## Fjoh_1138 (3-oxoacyl-[acyl-carrier-protein] synthase 2), Flavobacterium johnsoniae

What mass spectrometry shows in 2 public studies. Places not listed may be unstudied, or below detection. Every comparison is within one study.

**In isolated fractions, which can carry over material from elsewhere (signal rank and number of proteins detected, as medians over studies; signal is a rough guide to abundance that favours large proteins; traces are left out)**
cultured cells, soluble fraction — rank 250 of 2400 (1 study)
cultured cells, culture medium — rank 360 of 1200 (1 study)
cultured cells, membranes — rank 420 of 1600 (1 study)